Title: Escherichia coli rplB (Large ribosomal subunit protein uL2)

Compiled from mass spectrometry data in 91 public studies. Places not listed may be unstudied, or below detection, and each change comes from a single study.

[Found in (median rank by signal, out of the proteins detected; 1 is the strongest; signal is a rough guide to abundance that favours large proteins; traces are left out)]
  cultured cells (Escherichia coli with Escherichia virus T7) — no. 6 of 2700 (1 study)
  cultured cells (Escherichia coli with Piromyces finnis) — no. 30 of 1600 (1 study)
  cultured cells — no. 35 of 1600 (71 studies, middle half 18 to 60)
  cultured cells (Escherichia coli with Escherichia phage hildybeyeler) — no. 55 of 2400 (1 study)
  biofilm — no. 52 of 2100 (2 studies, 48 to 56)
  cultured cells (Escherichia coli with Eggerthella lenta) — no. 52 of 1300 (1 study)
  adhered cells — no. 300 of 1000 (1 study)
  SNU-C5 cells (Homo sapiens with Escherichia coli) — no. 2100 of 9100 (1 study)

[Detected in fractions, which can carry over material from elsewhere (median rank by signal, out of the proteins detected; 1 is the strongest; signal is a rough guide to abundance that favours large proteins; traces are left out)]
  cultured cells, soluble fraction — no. 3 of 2100 (1 study)
  cultured cells, 50S ribosomal particles — no. 2 of 860 (1 study)
  cultured cells, OOPS interphase — no. 4 of 1100 (1 study)
  cultured cells, protein aggregates — no. 15 of 2400 (1 study)
  cultured cells, 50S ribosomal subunits — no. 10 of 560 (1 study)
  cultured cells, inclusion bodies — no. 21 of 1100 (1 study)
  cultured cells, soluble high molecular weight fraction — no. 34 of 1800 (1 study)
  cultured cells, membrane vesicles, gradient fraction 2 — no. 23 of 760 (1 study)
  cultured cells, Tris-soluble fraction — no. 29 of 830 (1 study)
  cultured cells, 40S particles — no. 33 of 1000 (1 study)
  cultured cells, membrane vesicles, gradient fraction 11 — no. 50 of 1900 (1 study)
  cultured cells, Tris/SDS-soluble fraction — no. 30 of 650 (1 study)
  colony biofilm, outer membrane and extracellular matrix — no. 37 of 610 (1 study)
  cultured cells, insoluble fraction — no. 60 of 1500 (4 studies, 5 to 160)
  cultured cells, ribosomes — no. 36 of 460 (2 studies, 34 to 37)
  cultured cells, membrane vesicles, gradient fraction 10 — no. 76 of 1100 (1 study)
  cultured cells, membranes — no. 96 of 1600 (2 studies, 11 to 180)
  cultured cells, membrane vesicles — no. 110 of 1500 (1 study)
  cultured cells, membrane vesicles, gradient fraction 8 — no. 140 of 2000 (1 study)
  cultured cells, membrane vesicles, gradient fraction 3 — no. 140 of 1600 (1 study)
  cultured cells, extracellular vesicles — no. 110 of 660 (2 studies, 88 to 130)
  cultured cells, membrane vesicles, gradient fraction 7 — no. 230 of 2000 (1 study)
  cultured cells, membrane vesicles, gradient fraction 6 — no. 250 of 2000 (1 study)
  culture medium (Escherichia phage lambda with Escherichia coli) — no. 250 of 1500 (1 study)
  cultured cells, membrane vesicles, gradient fraction 5 — no. 290 of 2000 (1 study)
  cultured cells, membrane vesicles, gradient fraction 4 — no. 300 of 2000 (1 study)

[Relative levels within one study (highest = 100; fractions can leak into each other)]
  fractions of cultured cells: membrane vesicles, gradient fraction 2 100, membrane vesicles, gradient fraction 11 51, membrane vesicles, gradient fraction 10 38, membrane vesicles 35, down to membrane vesicles, gradient fraction 5 19
  fractions of cultured cells: Tris-soluble fraction 100, Tris/SDS-soluble fraction 59, Tris/Triton X-100-soluble fraction 8

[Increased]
  90 min outgrowth vs stationary phase (0 min) — Escherichia coli K-12 cells growing in LB — 3.6-fold (n=2)
  corramycin (0.125x MIC) vs DMSO — Escherichia coli ATCC 25922 cells grown in LB to early stationary phase — 1.6-fold (n=4)
  glucose plus casamino acids vs glucose only, strain LY177 — Escherichia coli cells grown in M9 minimal medium — 2-fold (n=3)
  lyophilized vs flash-frozen cell pellets before bead-beating — cultured Escherichia coli K-12 MG1655 cells grown in LB broth — 23-fold (n=5)
  EPEC-0 infection (2 h) vs uninfected — human SNU-C5 colorectal cancer cells — 5.4-fold (n=2)
  EPEC-1 infection (2 h) vs uninfected — human SNU-C5 colorectal cancer cells — 26-fold (n=2)
  EPEC-2 infection (2 h) vs uninfected — human SNU-C5 colorectal cancer cells — 21-fold (n=2)
  EPEC-1 TirAA infection (2 h) vs uninfected — human SNU-C5 colorectal cancer cells — 32-fold (n=2)

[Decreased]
  nanopillar surface NW-850-5 vs smooth titanium control surface — Escherichia coli K12 cells recovered from titanium discs after 24 h — 1.6-fold (n=3)
  40S particles vs 50S particles, both in rneΔMTS strain — 40S particles from sucrose gradients of Escherichia coli K-12 cells vs 50S ribosomal particles from sucrose gradients of Escherichia coli K-12 cells — 9.3-fold (n=4)
  K4M* strain vs K4e parental strain — engineered formatotrophic Escherichia coli K4 strains — 1.9-fold (n=3)
  evolved K4Me1 vs K4e parental strain — engineered formatotrophic Escherichia coli K4 strains — 1.6-fold (n=3)
  evolved K4Me2 vs K4e parental strain — engineered formatotrophic Escherichia coli K4 strains — 2-fold (n=3)
  strain LY177 vs strain BW25113, both in glucose — Escherichia coli cells grown in M9 minimal medium — 3.2-fold (n=3)

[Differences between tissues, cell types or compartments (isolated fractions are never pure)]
  Tris/Triton X-100-soluble fraction vs Tris-soluble fraction — Escherichia coli K-12 MG1655 cells grown in LB to early stationary phase — 7.2-fold lower (n=3)
  outer membrane vesicles vs parent whole bacteria — Escherichia coli cultured cells — 1.9-fold higher (n=3)